Membrane proteome of the human lung adenocarcinoma cell line NCI-H3255 (rows 1–279 of 5581)

Membrane proteins were extracted from cultured NCI-H3255 cells, a human non-small-cell lung adenocarcinoma line, digested with Lys-C and profiled by data-independent acquisition mass spectrometry. H3255 carries the EGFR L858R activating mutation and the EGFR gene is amplified, making it highly sensitive to EGFR tyrosine kinase inhibitors.

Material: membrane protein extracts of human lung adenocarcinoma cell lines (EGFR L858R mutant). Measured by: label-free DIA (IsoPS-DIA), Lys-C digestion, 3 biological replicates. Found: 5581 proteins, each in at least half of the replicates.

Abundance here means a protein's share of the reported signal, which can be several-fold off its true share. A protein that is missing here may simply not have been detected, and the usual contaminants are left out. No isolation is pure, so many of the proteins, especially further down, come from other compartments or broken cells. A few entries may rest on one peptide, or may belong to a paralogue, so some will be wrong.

| gene | protein | amount (%) |
| --- | --- | --- |
| EGFR | Epidermal growth factor receptor | 3.6 |
| ATP1A1 | Sodium/potassium-transporting ATPase subunit alpha-1 | 1.6 |
| RPN1 | Dolichyl-diphosphooligosaccharide--protein glycosyltransferase subunit 1 | 1.4 |
| SLC25A5 | ADP/ATP translocase 2 | 1.4 |
| APMAP | Adipocyte plasma membrane-associated protein | 1.3 |
| LAMP1 | Lysosome-associated membrane glycoprotein 1 | 1.2 |
| CD47 | Leukocyte surface antigen CD47 | 1.2 |
| UBB/UBC/RPS27A/… | Polyubiquitin-B | 1.2 |
| RAB7A | Ras-related protein Rab-7a | 0.97 |
| GNAI1 | Guanine nucleotide-binding protein G(i) subunit alpha-1 | 0.96 |
| NT5E | 5'-nucleotidase | 0.95 |
| SLC3A2 | Amino acid transporter heavy chain SLC3A2 | 0.82 |
| ITGB1 | Integrin beta-1 | 0.8 |
| SSR1 | Translocon-associated protein subunit alpha | 0.79 |
| F11R | Junctional adhesion molecule A | 0.7 |
| VAPA | Vesicle-associated membrane protein-associated protein A | 0.64 |
| CKAP4 | Cytoskeleton-associated protein 4 | 0.64 |
| EPHX1 | Epoxide hydrolase 1 | 0.63 |
| LRRC59 | Leucine-rich repeat-containing protein 59 | 0.57 |
| TUBA1B | Tubulin alpha-1B chain | 0.56 |
| H1-4 | Histone H1.4 | 0.55 |
| TMX1 | Thioredoxin-related transmembrane protein 1 | 0.51 |
| POR | NADPH--cytochrome P450 reductase | 0.5 |
| VAPB | Vesicle-associated membrane protein-associated protein B/C | 0.49 |
| EEF1A1 | Elongation factor 1-alpha 1 | 0.49 |
| CYB5A | Cytochrome b5 | 0.48 |
| ATP1B1 | Sodium/potassium-transporting ATPase subunit beta-1 | 0.45 |
| DDOST | Dolichyl-diphosphooligosaccharide--protein glycosyltransferase 48 kDa subunit | 0.45 |
| TSPAN13/TSPAN31 | Tetraspanin-13 | 0.43 |
| ASPH | Aspartyl/asparaginyl beta-hydroxylase | 0.4 |
| H4C1 | Histone H4 | 0.39 |
| LMAN2 | Vesicular integral-membrane protein VIP36 | 0.38 |
| ZMPSTE24 | CAAX prenyl protease 1 homolog | 0.38 |
| HM13 | Signal peptide peptidase | 0.38 |
| SLC25A6 | ADP/ATP translocase 3 | 0.37 |
| RAB2A | Ras-related protein Rab-2A | 0.36 |
| ITGA2 | Integrin alpha-2 | 0.36 |
| RAB5C | Ras-related protein Rab-5C | 0.36 |
| GNAQ | Guanine nucleotide-binding protein G(q) subunit alpha | 0.36 |
| RPL7 | Large ribosomal subunit protein uL30 | 0.34 |
| PLXNB2 | Plexin-B2 | 0.34 |
| ALCAM | CD166 antigen | 0.33 |
| CD9 | CD9 antigen | 0.31 |
| ERLIN2 | Erlin-2 | 0.31 |
| MGST1 | Microsomal glutathione S-transferase 1 | 0.31 |
| RPL13A | Large ribosomal subunit protein uL13 | 0.31 |
| TUBB | Tubulin beta chain | 0.3 |
| TMED10 | Transmembrane emp24 domain-containing protein 10 | 0.3 |
| CYB5R3 | NADH-cytochrome b5 reductase 3 | 0.3 |
| CANX | Calnexin | 0.29 |
| ATP1B3 | Sodium/potassium-transporting ATPase subunit beta-3 | 0.29 |
| RPN2 | Dolichyl-diphosphooligosaccharide--protein glycosyltransferase subunit 2 | 0.29 |
| RAB11A | Ras-related protein Rab-11A | 0.28 |
| CD63 | CD63 antigen | 0.28 |
| ACTB/ACTG1 | Actin, cytoplasmic 1 | 0.28 |
| VDAC1 | Non-selective voltage-gated ion channel VDAC1 | 0.27 |
| TFRC | Transferrin receptor protein 1 | 0.27 |
| HSP90AB1 | Heat shock protein HSP 90-beta | 0.27 |
| SLC2A1 | Solute carrier family 2, facilitated glucose transporter member 1 | 0.27 |
| RPL27A | Large ribosomal subunit protein uL15 | 0.27 |
| MLEC | Malectin | 0.26 |
| H3C1/H3-3A/H3C15 | Histone H3.1 | 0.25 |
| RAB6A | Ras-related protein Rab-6A | 0.25 |
| MYOF | Myoferlin | 0.25 |
| CTSD | Cathepsin D | 0.24 |
| RPL7A | Large ribosomal subunit protein eL8 | 0.24 |
| ITGA3 | Integrin alpha-3 | 0.24 |
| CSE1L | Exportin-2 | 0.23 |
| MOGS | Mannosyl-oligosaccharide glucosidase | 0.23 |
| ATP2A2 | Sarcoplasmic/endoplasmic reticulum calcium ATPase 2 | 0.23 |
| COX4I1 | Cytochrome c oxidase subunit 4 isoform 1, mitochondrial | 0.22 |
| RPS18 | Small ribosomal subunit protein uS13 | 0.22 |
| RPL13 | Large ribosomal subunit protein eL13 | 0.21 |
| LAMB1 | Laminin subunit beta-1 | 0.21 |
| GAPDH | Glyceraldehyde-3-phosphate dehydrogenase | 0.21 |
| EPCAM | Epithelial cell adhesion molecule | 0.21 |
| MYO1B | Unconventional myosin-Ib | 0.21 |
| H1-5 | Histone H1.5 | 0.21 |
| SLC35B2 | Adenosine 3'-phospho 5'-phosphosulfate transporter 1 | 0.21 |
| LAMTOR1 | Ragulator complex protein LAMTOR1 | 0.2 |
| F3 | Tissue factor | 0.2 |
| SLC1A5 | Neutral amino acid transporter B(0) | 0.2 |
| RPL36 | Large ribosomal subunit protein eL36 | 0.19 |
| SLC2A4 | Solute carrier family 2, facilitated glucose transporter member 4 | 0.19 |
| CD81 | CD81 antigen | 0.19 |
| RALB | Ras-related protein Ral-B | 0.19 |
| NNT | NAD(P) transhydrogenase, mitochondrial | 0.19 |
| CCDC47 | PAT complex subunit CCDC47 | 0.19 |
| SURF4 | Surfeit locus protein 4 | 0.19 |
| BCAP31 | B-cell receptor-associated protein 31 | 0.19 |
| VDAC3 | Non-selective voltage-gated ion channel VDAC3 | 0.19 |
| RAP2A | Ras-related protein Rap-2a | 0.19 |
| RAB10 | Ras-related protein Rab-10 | 0.18 |
| CTNND1 | Catenin delta-1 | 0.18 |
| HSD17B12 | Very-long-chain 3-oxoacyl-CoA reductase | 0.18 |
| RPL23 | Large ribosomal subunit protein uL14 | 0.18 |
| SPINT1 | Kunitz-type protease inhibitor 1 | 0.17 |
| SCARB2 | Lysosome membrane protein 2 | 0.17 |
| DHCR24 | Delta(24)-sterol reductase | 0.17 |
| EPHA2 | Ephrin type-A receptor 2 | 0.17 |
| CEACAM6 | Cell adhesion molecule CEACAM6 | 0.17 |
| RPS9 | Small ribosomal subunit protein uS4 | 0.17 |
| ICAM1 | Intercellular adhesion molecule 1 | 0.17 |
| HACD3 | Very-long-chain (3R)-3-hydroxyacyl-CoA dehydratase 3 | 0.17 |
| HSPA8 | Heat shock cognate 71 kDa protein | 0.17 |
| RAB1B | Ras-related protein Rab-1B | 0.16 |
| CPD | Carboxypeptidase D | 0.16 |
| SLC25A13 | Electrogenic aspartate/glutamate antiporter SLC25A13, mitochondrial | 0.16 |
| KTN1 | Kinectin | 0.16 |
| SSR4 | Translocon-associated protein subunit delta | 0.16 |
| GNB1 | Guanine nucleotide-binding protein G(I)/G(S)/G(T) subunit beta-1 | 0.16 |
| RAB27A | Ras-related protein Rab-27A | 0.16 |
| STOM | Stomatin | 0.15 |
| RAB5IF | GEL complex subunit OPTI | 0.15 |
| CDC42 | Cell division control protein 42 homolog | 0.15 |
| FLOT2 | Flotillin-2 | 0.15 |
| TUBB4A | Tubulin beta-4A chain | 0.15 |
| NPC1 | NPC intracellular cholesterol transporter 1 | 0.15 |
| MUC1 | Mucin-1 | 0.15 |
| ATP1A2 | Sodium/potassium-transporting ATPase subunit alpha-2 | 0.14 |
| ANXA2 | Annexin A2 | 0.14 |
| RAP1B | Ras-related protein Rap-1b | 0.14 |
| RPL12 | Large ribosomal subunit protein uL11 | 0.14 |
| HSPA5 | Endoplasmic reticulum chaperone BiP | 0.14 |
| HSP90B1 | Endoplasmin | 0.14 |
| REEP5 | Receptor expression-enhancing protein 5 | 0.14 |
| RAB14 | Ras-related protein Rab-14 | 0.14 |
| RPL11 | Large ribosomal subunit protein uL5 | 0.14 |
| NCLN | BOS complex subunit NCLN | 0.14 |
| VDAC2 | Non-selective voltage-gated ion channel VDAC2 | 0.14 |
| LGALS3 | Galectin-3 | 0.14 |
| ATP2B1 | Plasma membrane calcium-transporting ATPase 1 | 0.14 |
| CFL1 | Cofilin-1 | 0.13 |
| KRT8 | Keratin, type II cytoskeletal 8 | 0.13 |
| KRT18 | Keratin, type I cytoskeletal 18 | 0.13 |
| RPS16 | Small ribosomal subunit protein uS9 | 0.13 |
| RPL18 | Large ribosomal subunit protein eL18 | 0.13 |
| KCNN4 | Intermediate conductance calcium-activated potassium channel protein 4 | 0.13 |
| ITGAV | Integrin alpha-V | 0.13 |
| CISD2 | CDGSH iron-sulfur domain-containing protein 2 | 0.13 |
| RPS6 | Small ribosomal subunit protein eS6 | 0.13 |
| PIGK | GPI-anchor transamidase | 0.13 |
| ARL8B | ADP-ribosylation factor-like protein 8B | 0.13 |
| ECE1 | Endothelin-converting enzyme 1 | 0.13 |
| CLPTM1L | Lipid scramblase CLPTM1L | 0.13 |
| RPL23A | Large ribosomal subunit protein uL23 | 0.13 |
| CYB5R1 | NADH-cytochrome b5 reductase 1 | 0.13 |
| LETM1 | Mitochondrial proton/calcium exchanger protein | 0.13 |
| CD59 | CD59 glycoprotein | 0.13 |
| STEAP1 | STEAP1 protein | 0.13 |
| ERLIN1 | Erlin-1 | 0.13 |
| P4HB | Protein disulfide-isomerase | 0.13 |
| SEC61A2 | Protein transport protein Sec61 subunit alpha isoform 2 | 0.13 |
| RPS3 | Small ribosomal subunit protein uS3 | 0.13 |
| ADAM10 | Disintegrin and metalloproteinase domain-containing protein 10 | 0.13 |
| S100A10 | Protein S100-A10 | 0.12 |
| SLC12A2 | Solute carrier family 12 member 2 | 0.12 |
| NCEH1 | Neutral cholesterol ester hydrolase 1 | 0.12 |
| PPIB | Peptidyl-prolyl cis-trans isomerase B | 0.12 |
| LNPEP | Leucyl-cystinyl aminopeptidase | 0.12 |
| LDHA | L-lactate dehydrogenase A chain | 0.12 |
| RPL24 | Large ribosomal subunit protein eL24 | 0.12 |
| CALR | Calreticulin | 0.12 |
| CALU | Calumenin | 0.12 |
| SLC25A3 | Solute carrier family 25 member 3 | 0.12 |
| ALDH3A2 | Aldehyde dehydrogenase family 3 member A2 | 0.12 |
| RPL4 | Large ribosomal subunit protein uL4 | 0.12 |
| CALM1/CALM2/CALM3 | Calmodulin-1 | 0.12 |
| TMEM43 | Transmembrane protein 43 | 0.12 |
| SERPINH1 | Serpin H1 | 0.12 |
| RPL9 | Large ribosomal subunit protein uL6 | 0.12 |
| LMAN2L | VIP36-like protein | 0.12 |
| SEC61G | Protein transport protein Sec61 subunit gamma | 0.12 |
| FXYD3 | FXYD domain-containing ion transport regulator 3 | 0.12 |
| ATP6V0C | V-type proton ATPase 16 kDa proteolipid subunit c | 0.12 |
| ATP5PB | ATP synthase peripheral stalk subunit b, mitochondrial | 0.12 |
| GALNT2 | Polypeptide N-acetylgalactosaminyltransferase 2 | 0.12 |
| EMC1 | ER membrane protein complex subunit 1 | 0.11 |
| PHB1 | Prohibitin 1 | 0.11 |
| ACSL3 | Fatty acid CoA ligase Acsl3 | 0.11 |
| TMX3 | Protein disulfide-isomerase TMX3 | 0.11 |
| OCLN | Occludin | 0.11 |
| TMEM167A | Protein kish-A | 0.11 |
| DHRS7 | Dehydrogenase/reductase SDR family member 7 | 0.11 |
| RPS23 | Small ribosomal subunit protein uS12 | 0.11 |
| H2BC12/H2BC5/H2BC4/… | Histone H2B type 1-K | 0.11 |
| TOMM40 | Mitochondrial import receptor subunit TOM40 homolog | 0.11 |
| RAC1 | Ras-related C3 botulinum toxin substrate 1 | 0.11 |
| CCT6A | T-complex protein 1 subunit zeta | 0.11 |
| STT3B | Dolichyl-diphosphooligosaccharide--protein glycosyltransferase subunit STT3B | 0.11 |
| TMBIM6 | Bax inhibitor 1 | 0.11 |
| LPCAT1 | Lysophosphatidylcholine acyltransferase 1 | 0.1 |
| SLC7A5 | Large neutral amino acids transporter small subunit 1 | 0.1 |
| RPL19 | Large ribosomal subunit protein eL19 | 0.1 |
| TM9SF3 | Transmembrane 9 superfamily member 3 | 0.1 |
| LMAN1 | Protein ERGIC-53 | 0.1 |
| HSP90AB4P | Putative heat shock protein HSP 90-beta 4 | 0.1 |
| RPL8 | Large ribosomal subunit protein uL2 | 0.1 |
| B4GALT1 | Beta-1,4-galactosyltransferase 1 | 0.1 |
| PON2 | Serum paraoxonase/arylesterase 2 | 0.1 |
| ARL8A | ADP-ribosylation factor-like protein 8A | 0.1 |
| TECR | Very-long-chain enoyl-CoA reductase | 0.1 |
| IMMT | MICOS complex subunit MIC60 | 0.1 |
| SMPDL3B | Acid sphingomyelinase-like phosphodiesterase 3b | 0.099 |
| TM9SF1 | Transmembrane 9 superfamily member 1 | 0.099 |
| LAMP2 | Lysosome-associated membrane glycoprotein 2 | 0.099 |
| ESYT2 | Extended synaptotagmin-2 | 0.098 |
| SNAP23 | Synaptosomal-associated protein 23 | 0.097 |
| TOMM70 | Mitochondrial import receptor subunit TOM70 | 0.097 |
| WLS | Protein wntless homolog | 0.097 |
| RAB27B | Ras-related protein Rab-27B | 0.097 |
| TBL2 | Transducin beta-like protein 2 | 0.096 |
| ITGB4 | Integrin beta-4 | 0.096 |
| RALA | Ras-related protein Ral-A | 0.096 |
| SCCPDH | Saccharopine dehydrogenase-like oxidoreductase | 0.096 |
| EEF1G | Elongation factor 1-gamma | 0.095 |
| PPIA | Peptidyl-prolyl cis-trans isomerase A | 0.094 |
| HSPA2 | Heat shock-related 70 kDa protein 2 | 0.094 |
| ABCC1 | Multidrug resistance-associated protein 1 | 0.093 |
| PFN1 | Profilin-1 | 0.093 |
| ERGIC3 | Endoplasmic reticulum-Golgi intermediate compartment protein 3 | 0.093 |
| RPL3 | Large ribosomal subunit protein uL3 | 0.093 |
| EFR3A | Protein EFR3 homolog A | 0.093 |
| AHNAK | Neuroblast differentiation-associated protein AHNAK | 0.092 |
| OCIAD2 | OCIA domain-containing protein 2 | 0.092 |
| PHB2 | Prohibitin-2 | 0.092 |
| TMED2 | Transmembrane emp24 domain-containing protein 2 | 0.092 |
| RDH11 | Retinol dehydrogenase 11 | 0.091 |
| CLTC | Clathrin heavy chain 1 | 0.09 |
| RAP2B | Ras-related protein Rap-2b | 0.09 |
| RPL32 | Large ribosomal subunit protein eL32 | 0.089 |
| MPDU1 | Mannose-P-dolichol utilization defect 1 protein | 0.089 |
| TMCO1 | Calcium load-activated calcium channel | 0.087 |
| SLC25A11 | Mitochondrial 2-oxoglutarate/malate carrier protein | 0.087 |
| GANAB | Neutral alpha-glucosidase AB | 0.087 |
| GNG5 | Guanine nucleotide-binding protein G(I)/G(S)/G(O) subunit gamma-5 | 0.087 |
| TMED4 | Transmembrane emp24 domain-containing protein 4 | 0.087 |
| ESYT1 | Extended synaptotagmin-1 | 0.086 |
| GNAI3 | Guanine nucleotide-binding protein G(i) subunit alpha-3 | 0.086 |
| FLOT1 | Flotillin-1 | 0.086 |
| ERBB2 | Receptor tyrosine-protein kinase erbB-2 | 0.086 |
| ATP5MG | ATP synthase F(0) complex subunit g, mitochondrial | 0.086 |
| NRAS | GTPase NRas | 0.085 |
| YES1 | Tyrosine-protein kinase Yes | 0.084 |
| DHCR7 | 7-dehydrocholesterol reductase | 0.084 |
| CEACAM5 | Cell adhesion molecule CEACAM5 | 0.084 |
| TOMM22 | Mitochondrial import receptor subunit TOM22 homolog | 0.084 |
| GOLT1B | Vesicle transport protein GOT1B | 0.083 |
| ATP13A1 | Endoplasmic reticulum transmembrane helix translocase | 0.083 |
| PDIA4 | Protein disulfide-isomerase A4 | 0.083 |
| RPL26 | Large ribosomal subunit protein uL24 | 0.082 |
| RAN | GTP-binding nuclear protein Ran | 0.081 |
| SLC25A10 | Mitochondrial dicarboxylate carrier | 0.081 |
| HLA-A | HLA class I histocompatibility antigen, A alpha chain | 0.081 |
| SLC30A1 | Proton-coupled zinc antiporter SLC30A1 | 0.08 |
| FAM3C | Protein FAM3C | 0.08 |
| SSR3 | Translocon-associated protein subunit gamma | 0.079 |
| SACM1L | Phosphatidylinositol-3-phosphatase SAC1 | 0.079 |
| ABCC3 | ATP-binding cassette sub-family C member 3 | 0.079 |
| RDX | Radixin | 0.078 |
| CDH1 | Cadherin-1 | 0.078 |
| HSP90AA1 | Heat shock protein HSP 90-alpha | 0.077 |
| SEC62 | Translocation protein SEC62 | 0.076 |
| CLPTM1 | Putative lipid scramblase CLPTM1 | 0.076 |
| STING1 | Stimulator of interferon genes protein | 0.076 |
| RPL27 | Large ribosomal subunit protein eL27 | 0.076 |
| EPHB2 | Ephrin type-B receptor 2 | 0.075 |
| LPCAT3 | Lysophospholipid acyltransferase 5 | 0.074 |
| PDIA3 | Protein disulfide-isomerase A3 | 0.074 |
| RPL35A | Large ribosomal subunit protein eL33 | 0.074 |
| RP2 | Protein XRP2 | 0.073 |
| PRKDC | DNA-dependent protein kinase catalytic subunit | 0.073 |
| TMEM30A | Cell cycle control protein 50A | 0.072 |
| SLC25A4 | ADP/ATP translocase 1 | 0.072 |
| TM9SF4 | Transmembrane 9 superfamily member 4 | 0.072 |
| GALNT3 | Polypeptide N-acetylgalactosaminyltransferase 3 | 0.071 |
| HNRNPU | Heterogeneous nuclear ribonucleoprotein U | 0.071 |
| COX5B | Cytochrome c oxidase subunit 5B, mitochondrial | 0.07 |
| TAP2 | Antigen peptide transporter 2 | 0.07 |

The epidermal growth factor receptor is the most abundant protein detected, consistent with EGFR amplification in this line. Many endoplasmic reticulum membrane proteins also rank high, such as the oligosaccharyltransferase subunits RPN1 and DDOST, SSR1, CKAP4, cytochrome P450 reductase and cytochrome b5, so the extract contains intracellular membranes as well as plasma membrane.